**Canis lupus Transglutaminase 2 (TGM2)**

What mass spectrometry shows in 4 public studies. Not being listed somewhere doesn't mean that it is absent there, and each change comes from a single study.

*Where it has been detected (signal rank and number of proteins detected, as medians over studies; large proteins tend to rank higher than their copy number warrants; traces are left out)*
  endothelial colony-forming cells — no. 160 of 7200 (1 study)
  mammary tumor — no. 380 of 2000 (1 study)

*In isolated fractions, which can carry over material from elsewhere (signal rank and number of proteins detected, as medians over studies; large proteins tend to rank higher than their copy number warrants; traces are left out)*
  cerebrospinal fluid, extracellular vesicles — no. 280 of 1300 (1 study)
  jejunum, mucus — no. 910 of 3500 (1 study)
  duodenum, mucus — no. 980 of 3300 (1 study)

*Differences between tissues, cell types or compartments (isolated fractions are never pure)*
  SEC fraction 3 vs SEC fraction 5 [pooled cerebrospinal fluid from dogs]: 15-fold higher (n=3)